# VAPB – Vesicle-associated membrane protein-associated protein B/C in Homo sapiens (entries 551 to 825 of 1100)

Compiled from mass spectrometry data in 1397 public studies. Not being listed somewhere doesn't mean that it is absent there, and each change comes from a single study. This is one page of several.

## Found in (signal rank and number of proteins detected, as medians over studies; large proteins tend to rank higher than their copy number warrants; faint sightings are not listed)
• U1 cells (Homo sapiens with Human immunodeficiency virus 1): rank 1700 of 6400 (1 study)
• PL45 cells: rank 1100 of 2500 (1 study)
• HFF-1 cells: rank 1400 of 4700 (4 studies, 860 to 1900)
• Mono-Mac-6 cells: rank 1600 of 6000 (1 study)
• placental villi (Homo sapiens with Zika virus): rank 1200 of 3200 (1 study)
• CFPAC-1 cells: rank 990 of 2200 (2 studies, 870 to 1100)
• Expi293F cells: rank 1200 of 3400 (1 study)
• A375R cells: rank 1600 of 5600 (1 study)
• DAOY cells: rank 1600 of 5900 (2 studies, 1000 to 2300)
• HD-MB03 cells: rank 1400 of 4300 (2 studies, 610 to 2200)
• myotubes: rank 1100 of 2500 (3 studies, 820 to 1400)
• HUVEC: rank 1700 of 6300 (6 studies, 750 to 2000)
• DKFZ-BT40 cells: rank 1600 of 5600 (1 study)
• ileal surface epithelium: rank 700 of 1100 (1 study)
• fibroblastic foci: rank 1100 of 2700 (1 study)
• breast cell lines: rank 1000 of 2300 (1 study)
• MM6 cells: rank 1700 of 5900 (1 study)
• T-ALL cells: rank 1500 of 4800 (2 studies, 1300 to 1700)
• fibroblasts: rank 1600 of 5700 (6 studies, 560 to 2500)
• medulloblastoma tumor: rank 2000 of 8300 (1 study)
• hTERT RPE-1 cells: rank 1900 of 7100 (3 studies, 1100 to 2100)
• skin mast cells: rank 1200 of 2900 (1 study)
• medulloblastoma: rank 1900 of 7700 (2 studies, 1900 to 2000)
• brain microvascular endothelial cells: rank 1500 of 4900 (5 studies, 1300 to 2400)
• iPSC-derived macrophages: rank 1500 of 4500 (4 studies, 1100 to 1500)
• Burkitt lymphoma tumor: rank 1500 of 4900 (1 study)
• cardiac fibroblasts: rank 1200 of 3200 (2 studies, 1100 to 1400)
• K562 cells: rank 1700 of 6100 (21 studies, middle half 1200 to 2500)
• olfactory bulb: rank 1200 of 3000 (2 studies, 1100 to 1300)
• THP-1 cells: rank 1700 of 5900 (13 studies, middle half 1300 to 2100)
• mitral valve: rank 1200 of 3000 (1 study)
• spleen: rank 1300 of 3200 (1 study)
• Hep3B2.1-7 cells: rank 1800 of 6600 (1 study)
• ECRF24 cells: rank 1300 of 3300 (1 study)
• BJ-5ta cells: rank 1800 of 6400 (1 study)
• subcutaneous adipose tissue: rank 1200 of 3100 (4 studies, 880 to 2300)
• brown adipocytes: rank 1200 of 3100 (1 study)
• urinary bladder: rank 1500 of 4600 (1 study)
• SD-1 cells: rank 1700 of 5700 (1 study)
• NB4 cells: rank 1600 of 4900 (2 studies, 1300 to 1800)
• VM-Cub-1 cells: rank 1100 of 2400 (1 study)
• H9 embryonic stem cells: rank 1500 of 4600 (1 study)
• SW1710 cells: rank 1100 of 2500 (1 study)
• A549 cells (Homo sapiens with Simian adenovirus Y25 with Severe acute respiratory syndrome coronavirus 2): rank 1800 of 6400 (1 study)
• left ventricle myocardium: rank 1200 of 2700 (1 study)
• OCI-Ly1 cells: rank 2000 of 7900 (1 study)
• adipose tissue mast cells: rank 1200 of 3000 (1 study)
• cardiac organoids: rank 1700 of 5200 (2 studies, 1200 to 2100)
• KG-1a cells: rank 1800 of 6000 (1 study)
• OVSAHO cells: rank 1600 of 5000 (1 study)
• glomeruli: rank 1400 of 3800 (2 studies, 930 to 1900)
• anus: rank 1200 of 2600 (1 study)
• naive pluripotent stem cells: rank 1500 of 4300 (1 study)
• duodenum: rank 840 of 1300 (2 studies, 660 to 1000)
• LM3 cells: rank 1700 of 5300 (1 study)
• skin-derived mast cells: rank 1500 of 4100 (1 study)
• foreskin fibroblasts: rank 1300 of 3000 (3 studies, 930 to 1500)
• nasal mucosa: rank 1500 of 4000 (1 study)
• iPS cells: rank 1400 of 3800 (4 studies, 1100 to 1600)
• placental villi: rank 1300 of 3200 (1 study)
• monocyte-derived macrophages: rank 1800 of 5700 (7 studies, 1000 to 2700)
• cultured adipocytes: rank 1800 of 6000 (1 study)
• 2102Ep cells: rank 1300 of 3200 (1 study)
• bronchoalveolar lavage fluid: rank 1400 of 3300 (2 studies, 1200 to 1500)
• NCI-H929 cells: rank 2200 of 8500 (1 study)
• TIG-3 cells: rank 1900 of 6700 (1 study)
• brainstem organoids: rank 1300 of 3000 (1 study)
• organotypic epidermis: rank 1900 of 6700 (1 study)
• AML cells: rank 1800 of 6000 (3 studies, 1700 to 2200)
• infected red blood cells (Plasmodium falciparum with Homo sapiens): rank 1000 of 1900 (1 study)
• 1321N1 cells: rank 2500 of 11000 (1 study)
• stem cell-derived cerebral organoids: rank 1800 of 5600 (1 study)
• MIA PaCa-2 cells: rank 1700 of 5200 (8 studies, middle half 1500 to 1900)
• differentiated neural progenitor cells: rank 1800 of 5900 (1 study)
• cancer-associated fibroblasts: rank 2000 of 6700 (2 studies, 1500 to 2400)
• SET-2 cells: rank 1800 of 5900 (1 study)
• HL-60 cells: rank 1800 of 5500 (2 studies, 1500 to 2100)
• PL-21 cells: rank 1800 of 5700 (1 study)
• JeKo-1 cells: rank 1800 of 5500 (1 study)
• A375 cells: rank 1900 of 5900 (12 studies, middle half 1500 to 2400)
• MDA-MB-436 cells: rank 980 of 1600 (1 study)
• HepaRG cells: rank 1100 of 2200 (3 studies, 940 to 1200)
• femoral artery: rank 1500 of 3600 (1 study)
• LUHMES cells: rank 1700 of 4700 (2 studies, 1600 to 1800)
• U937 cells: rank 1800 of 5400 (6 studies, 1400 to 2400)
• H4 cells: rank 1800 of 5100 (1 study)
• KG-1 cells: rank 1900 of 6000 (1 study)
• iPSC-derived podocytes: rank 1400 of 3400 (1 study)
• metastatic tumor: rank 1100 of 2100 (1 study)
• skeletal muscle myotubes: rank 1500 of 3400 (2 studies, 1400 to 1500)
• endothelial cells: rank 1600 of 4300 (1 study)
• Huh7 cells (Homo sapiens with Dengue virus): rank 1100 of 1800 (1 study)
• LP-1 cells: rank 2300 of 8100 (1 study)
• ReN-derived astrocytes: rank 1200 of 2300 (1 study)
• SUIT-2.028 cells: rank 1100 of 1700 (1 study)
• SU-DIPGXIII cells: rank 1300 of 2600 (1 study)
• terminal ileum: rank 990 of 1500 (1 study)
• HEL92.1.7 cells: rank 1900 of 5800 (1 study)
• proximal colon: rank 1000 of 1600 (1 study)
• LM2 cells: rank 2200 of 7400 (1 study)
• UT-7 cells: rank 1900 of 5900 (1 study)
• cortical neurons: rank 1200 of 2200 (1 study)
• SKM-1 cells: rank 2000 of 6000 (1 study)
• thyroid gland: rank 1600 of 4000 (3 studies, 900 to 1700)
• CD34+ hematopoietic stem/progenitor cells: rank 2100 of 7000 (1 study)
• MEL202 R625G-DEG cells: rank 2300 of 7900 (1 study)
• SUIT-2 cells: rank 1300 of 2500 (1 study)
• OCI-AML3 cells: rank 1700 of 4300 (3 studies, 1600 to 2400)
• vertebra: rank 1900 of 5700 (1 study)
• LS174T cells: rank 1800 of 4700 (2 studies, 1300 to 2300)
• Caki-1 cells: rank 1500 of 3400 (1 study)
• HEL cells: rank 1900 of 5500 (1 study)
• skin fibroblasts: rank 1700 of 4100 (9 studies, middle half 980 to 2200)
• ACHN cells: rank 1500 of 3400 (1 study)
• CD8+ CAR-T cells: rank 2100 of 6400 (1 study)
• NALM-6 cells: rank 2300 of 8100 (1 study)
• iPSC-derived cardiomyocyte differentiation culture: rank 1700 of 4400 (1 study)
• SIG-M5 cells: rank 2000 of 5800 (1 study)
• iPSC-derived endothelial cells: rank 2200 of 6700 (1 study)
• RPMI-8226 cells: rank 2100 of 6200 (2 studies, 1500 to 2600)
• AMO-1 cells: rank 1900 of 5300 (1 study)
• mature monocyte-derived dendritic cells (Homo sapiens with human herpesvirus 1): rank 1600 of 3800 (1 study)
• UPMM2 cells: rank 1400 of 3000 (1 study)
• HCCLM3 cells: rank 2000 of 5800 (1 study)
• distal colon: rank 1100 of 1600 (1 study)
• esophageal epithelium: rank 1300 of 2500 (1 study)
• bone marrow stromal cells: rank 1400 of 2800 (2 studies, 1000 to 1800)
• ES-2 cells: rank 1900 of 4800 (1 study)
• cancer cell lines: rank 2200 of 6900 (2 studies, 1800 to 2700)
• neuroepithelial stem cells: rank 1500 of 3200 (1 study)
• SeAx cells: rank 1600 of 3500 (1 study)
• osteosarcoma cells: rank 2300 of 7100 (1 study)
• Flp-In 293 cells: rank 2400 of 7700 (1 study)
• 1BR3-hTERT cells: rank 2300 of 7400 (1 study)
• colon submucosa/wall: rank 1500 of 3000 (1 study)
• umbilical vein endothelial cells: rank 2000 of 5400 (5 studies, 900 to 3300)
• kidney: rank 1500 of 3200 (7 studies, 1100 to 4300)
• synovial membrane: rank 2300 of 7000 (1 study)
• myocardium: rank 1400 of 2800 (1 study)
• meningioma: rank 1300 of 2100 (1 study)
• coronary artery endothelial cells: rank 1500 of 3100 (3 studies, 1200 to 1700)
• skull: rank 2000 of 5100 (1 study)
• B-ALL cells: rank 1200 of 1800 (1 study)
• ventricular zone: rank 1400 of 2600 (1 study)
• monocyte-derived mature dendritic cells (Homo sapiens with Human alphaherpesvirus 1): rank 1700 of 3900 (1 study)
• iPSC-derived microglia: rank 1900 of 4800 (4 studies, 1200 to 2100)
• monocyte-derived mature dendritic cells (Homo sapiens with Human alphaherpesvirus 2): rank 1700 of 3900 (1 study)
• infrarenal aorta: rank 1300 of 2300 (1 study)
• mature monocyte-derived dendritic cells (Homo sapiens with human herpesvirus 2): rank 1700 of 3800 (1 study)
• UM-UC-3 cells: rank 1800 of 4100 (2 studies, 1600 to 2000)
• chronic lymphocytic leukemia cells: rank 1700 of 3800 (3 studies, 1700 to 2100)
• skin: rank 1600 of 3400 (9 studies, middle half 1300 to 2100)
• pelvis: rank 2100 of 5400 (1 study)
• epidermis: rank 1300 of 2200 (2 studies, 1100 to 1600)
• dental plaque (microbial community with Homo sapiens): rank 1400 of 2500 (1 study)
• seminal vesicle: rank 1200 of 1800 (1 study)
• SGBS preadipocytes: rank 1400 of 2600 (1 study)
• iris: rank 1500 of 2800 (1 study)
• exocrine pancreas parenchyma: rank 1400 of 2500 (1 study)
• gingival crevicular fluid (Homo sapiens with microbial community): rank 1400 of 2500 (1 study)
• sperm: rank 1800 of 4000 (7 studies, 850 to 2600)
• OPM-2 cells: rank 2600 of 8100 (1 study)
• MV4-11 cells: rank 2300 of 6700 (5 studies, 610 to 2700)
• differentiated neurons: rank 1600 of 3200 (1 study)
• D283 Med cells: rank 2800 of 9600 (1 study)
• monocyte-derived mature dendritic cells: rank 1800 of 3900 (1 study)
• UPMD2 cells: rank 1600 of 3200 (1 study)
• PLB-985 cells: rank 2200 of 5900 (1 study)
• Huh7 cells (Homo sapiens with Poliovirus): rank 1200 of 1800 (1 study)
• THP-1 macrophages: rank 2000 of 4800 (9 studies, middle half 1600 to 2800)
• mesangial cells: rank 2500 of 6800 (1 study)
• EOL-1 cells: rank 2300 of 5900 (1 study)
• RPE1 cells: rank 1600 of 3000 (5 studies, 840 to 1900)
• A431/CCKBR cells: rank 1800 of 3500 (1 study)
• mature monocyte-derived dendritic cells: rank 1800 of 3800 (1 study)
• BJ fibroblasts: rank 1500 of 2500 (1 study)
• adrenal medulla: rank 1500 of 2400 (1 study)
• Patu-T cells: rank 1600 of 2800 (1 study)
• CD4+CCR6+ T cells: rank 2100 of 5000 (1 study)
• OCI-AML2 cells: rank 2400 of 6100 (1 study)
• AML blasts: rank 2300 of 5800 (2 studies, 2100 to 2500)
• OCI-AML5 cells: rank 2400 of 5900 (1 study)
• colon cancer cells: rank 2400 of 6100 (1 study)
• carotid atherosclerotic plaque: rank 1700 of 3000 (2 studies, 960 to 2500)
• bone marrow stromal stem cells: rank 1900 of 3700 (1 study)
• MM.1S cells: rank 2300 of 5600 (8 studies, middle half 1800 to 3000)
• ACH-3P cells: rank 1600 of 2600 (1 study)
• monocytes: rank 1800 of 3400 (2 studies, 1700 to 1900)
• placenta: rank 1600 of 2500 (1 study)
• tonsil: rank 2200 of 5000 (1 study)
• lymphoma cell lines: rank 3000 of 9100 (1 study)
• 786-O cells: rank 1500 of 2200 (1 study)
• peripheral blood leukocytes: rank 2000 of 4100 (1 study)
• SUP-T1 cells: rank 1800 of 3100 (1 study)
• B cells: rank 2200 of 4900 (2 studies, 1500 to 3000)
• MOLM-13 cells: rank 2800 of 7600 (2 studies, 2400 to 3200)
• prostate: rank 1600 of 2500 (3 studies, 1500 to 2000)
• choroid plexus organoids: rank 2600 of 6300 (1 study)
• small airway: rank 1700 of 2600 (1 study)
• LN-229 cells: rank 1700 of 2900 (1 study)
• cartilage chondrocytes: rank 1800 of 3100 (1 study)
• diffuse intrinsic pontine glioma cells: rank 1700 of 2600 (1 study)
• internal thoracic artery endothelial cells: rank 1800 of 3000 (1 study)
• PC-3 and PC-3M cells: rank 1700 of 2600 (1 study)
• lymphoblastoid cells: rank 2000 of 3600 (2 studies, 1500 to 2500)
• WI-38 cells: rank 1700 of 2500 (1 study)
• UPMM3 cells: rank 1900 of 3200 (1 study)
• pancreatic stroma: rank 2500 of 5300 (1 study)
• ALL-SIL cells: rank 2000 of 3300 (1 study)
• osteoblasts: rank 2900 of 7100 (1 study)
• MDA-MB-231-LM2 cells: rank 2600 of 5600 (1 study)
• SW48 cells: rank 2000 of 3400 (1 study)
• glomerulus: rank 1900 of 2900 (2 studies, 1100 to 2700)
• circulating osteoprogenitor cells: rank 1900 of 2900 (1 study)
• pelvis bone marrow: rank 2600 of 5500 (1 study)
• KARPAS-45 cells: rank 2100 of 3400 (1 study)
• cardiac microtissue: rank 2000 of 3300 (1 study)
• HSB-2 cells: rank 2100 of 3300 (1 study)
• THP-1 cells (Homo sapiens with Mycobacterium marinum): rank 2000 of 3100 (1 study)
• MelJuSo cells: rank 2600 of 5000 (2 studies, 1500 to 3600)
• CCRF-CEM cells: rank 2200 of 3600 (1 study)
• induced regulatory T cells: rank 2100 of 3500 (1 study)
• thymus: rank 2000 of 3100 (1 study)
• 92-1 cells: rank 2000 of 2900 (1 study)
• giant cell tumor of bone cells: rank 3000 of 7000 (1 study)
• CD34+ bone marrow cells: rank 2300 of 4100 (1 study)
• HFF-1 cells (Homo sapiens with Monkeypox virus): rank 2000 of 3000 (1 study)
• peripheral blood leukemia cells: rank 2700 of 5600 (3 studies, 2400 to 2900)
• MOLT-16 cells: rank 2100 of 3400 (1 study)
• limbal epithelial stem cells: rank 2400 of 4100 (1 study)
• blood neutrophils: rank 2300 of 4000 (6 studies, 800 to 3500)
• aortic smooth muscle cells: rank 2700 of 5300 (1 study)
• bone marrow mesenchymal stem cells: rank 2300 of 4000 (3 studies, 610 to 2500)
• LOUCY cells: rank 2200 of 3600 (1 study)
• P12-ICHIKAWA cells: rank 2200 of 3300 (1 study)
• THP-1 cells (Homo sapiens with Semliki Forest virus): rank 2700 of 4900 (1 study)
• memory T cells: rank 2800 of 5500 (1 study)
• peripheral blood AML blasts: rank 2800 of 5500 (1 study)
• macrophages: rank 2400 of 3900 (1 study)
• epidermis of skin equivalent: rank 2300 of 3700 (1 study)
• iPSC-derived cardioids: rank 2700 of 4600 (1 study)
• activated CD4+ T cells: rank 2300 of 3400 (1 study)
• HPB-ALL cells: rank 2200 of 3200 (1 study)
• KBM-7 cells: rank 3400 of 7500 (1 study)
• pancreatic stellate cells: rank 2600 of 4200 (1 study)
• naive T cells: rank 3000 of 5400 (1 study)
• TEX cells: rank 3400 of 6800 (1 study)
• HFF cells infected with parasites (Toxoplasma gondii with Homo sapiens): rank 2600 of 4000 (1 study)
• ML-2 cells: rank 3400 of 5800 (1 study)
• thoracic aorta: rank 3700 of 6800 (1 study)
• mammary epithelial and breast cancer cell lines: rank 2900 of 4300 (1 study)
• acute myeloid leukemia cells: rank 2900 of 4300 (1 study)
• MUTZ-3 cells: rank 2900 of 4200 (1 study)
• THP-1 macrophages (Homo sapiens with Vaccinia virus): rank 3800 of 7200 (1 study)
• skull bone marrow: rank 3000 of 4300 (1 study)
• SCaBER cells: rank 3500 of 5400 (1 study)
• HFFF-TERT fibroblasts (Homo sapiens with human cytomegalovirus): rank 4000 of 5800 (1 study)

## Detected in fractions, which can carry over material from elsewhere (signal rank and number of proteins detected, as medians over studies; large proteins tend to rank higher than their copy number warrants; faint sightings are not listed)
• HEK293T cells, REEP5-positive ER membrane vesicles: rank 61 of 3700 (1 study)
• MCF-12F cells, mitochondria: rank 84 of 2100 (1 study)
• HEK293T cells, SEC61b-positive ER membrane vesicles: rank 85 of 1700 (1 study)
• SHEP21N cells, membranes: rank 120 of 3200 (1 study)
• IMR-5 cells, plasma membrane: rank 140 of 4500 (1 study)
• Kelly cells, plasma membrane: rank 140 of 3400 (1 study)
• MDA-MB-231 cells, mitochondria: rank 110 of 2100 (1 study)
• neuroblastoma xenograft, plasma membrane: rank 170 of 4300 (1 study)
• glioblastoma cells, mitochondria-associated membranes: rank 230 of 7500 (1 study)
• P493-6 cells, membranes: rank 140 of 2700 (1 study)
• SH-SY5Y cells, plasma membrane: rank 200 of 4600 (1 study)
• T47D cells, mitochondria: rank 140 of 2100 (1 study)
• NBL-S cells, plasma membrane: rank 220 of 4800 (1 study)
• rhabdomyosarcoma cells, membranes: rank 210 of 4500 (1 study)
• MDA-MB-231 cells, membranes: rank 210 of 4300 (1 study)
• hippocampus, RIPA buffer extract: rank 240 of 4200 (1 study)
• NGP cells, plasma membrane: rank 280 of 5500 (1 study)
• SK-BR-3 cells, membranes: rank 180 of 2500 (1 study)